Title: Cer 40:2;O2

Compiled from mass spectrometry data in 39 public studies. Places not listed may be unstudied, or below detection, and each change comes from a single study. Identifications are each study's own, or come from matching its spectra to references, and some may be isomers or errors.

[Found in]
  blood plasma (Homo sapiens) | 7 studies
  cerebral cortex (Mus musculus) | 3 studies
  blood serum (Homo sapiens) | 2 studies
  blood plasma (Mus musculus) | 2 studies
  basal ganglia (Mus musculus) | 2 studies
  cerebellum (Mus musculus) | 2 studies
  hippocampus (Mus musculus) | 2 studies
  hypothalamus (Mus musculus) | 2 studies
  medulla (Mus musculus) | 2 studies
  midbrain (Mus musculus) | 2 studies
  olfactory bulb (Mus musculus) | 2 studies
  pons (Mus musculus) | 2 studies
  thalamus (Mus musculus) | 2 studies
  heart (Mus musculus) | 2 studies
  uterine flush (Bos taurus) | 1 study
  duodenum (Canis lupus familiaris) | 1 study
  ileum (Canis lupus familiaris) | 1 study
  colon (Canis lupus familiaris) | 1 study
  rectum (Canis lupus familiaris) | 1 study
  skeletal muscle (Danio rerio) | 1 study
  MDA-MB-468 cells (Homo sapiens) | 1 study
  adipocytes (Homo sapiens) | 1 study
  urine (Homo sapiens) | 1 study
  kidney (Homo sapiens) | 1 study
  tongue (Homo sapiens) | 1 study
  liver (Homo sapiens) | 1 study
  22Rv1 cells (Homo sapiens) | 1 study
  BE(2) cells (Homo sapiens) | 1 study
  CHLA-122 cells (Homo sapiens) | 1 study
  CHLA-15 cells (Homo sapiens) | 1 study
  umbilical cord blood plasma (Homo sapiens) | 1 study
  cord blood plasma (Homo sapiens) | 1 study
  A375 cells (Homo sapiens) | 1 study
  frontal cortex (Homo sapiens) | 1 study
  juvenile whole animal (Metacarcinus magister) | 1 study
  cecal contents (Mus musculus) | 1 study
  lung airways (Mus musculus) | 1 study
  blood serum (Mus musculus) | 1 study
  blood serum (Mus musculus with Toxoplasma gondii) | 1 study
  liver (Mus musculus) | 1 study
  blood serum (Rattus norvegicus) | 1 study
  hippocampus (Rattus norvegicus) | 1 study
  heart (Rattus norvegicus) | 1 study
  kidney (Rattus norvegicus) | 1 study
  lung (Rattus norvegicus) | 1 study
  liver (Rattus norvegicus) | 1 study
  white adipose tissue (Rattus norvegicus) | 1 study
  blood plasma (Rattus norvegicus) | 1 study
  cultured cells (Trypanosoma brucei brucei) | 1 study
  optic chiasm (Xenopus laevis) | 1 study
  optic tectum (Xenopus laevis) | 1 study

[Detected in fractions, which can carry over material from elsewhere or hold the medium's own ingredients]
  culture medium (Cricetulus griseus) | 1 study
  frontal cortex, extracellular vesicles (Homo sapiens) | 1 study

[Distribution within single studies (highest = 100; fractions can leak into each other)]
  Mus musculus: thalamus 100, hypothalamus 99, midbrain 89, basal ganglia 85, down to medulla 35

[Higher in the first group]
  370 µM homocysteine for 8 h vs 100 µM methionine at 0 h, in human MDA-MB-468 breast cancer cells: 1.6x (n=3)
  oral squamous cell carcinoma vs healthy contralateral tongue tissue, in tongue epithelial tissue of oral cancer patients: 3.1x (n=10)

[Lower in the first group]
  high-fat diet vs low-fat control diet, before meal, in blood plasma of rats fed a high-fat diet vs blood plasma of rats fed a low-fat control diet: 2.3x (n=10)
  high-fat diet vs low-fat control diet, after meal, in blood plasma of rats fed a high-fat diet vs blood plasma of rats fed a low-fat control diet: 2.3x (n=10)
  Toxoplasma gondii infection (9 weeks) vs uninfected, in serum of adult male C57BL/6 mice: 1.9x (n=8)
  16 weeks vs 3 weeks old, in cerebellum of male and female C57BL/6NCrl mice: 2.8x (n=16)
  house dust mite sensitization vs saline, filtered air, in microdissected lung airways of adult male BALB/c mice: 1.7x (n=8)

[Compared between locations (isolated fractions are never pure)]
  cord blood vs first trimester maternal plasma, in Homo sapiens: 1.5x lower (n=44)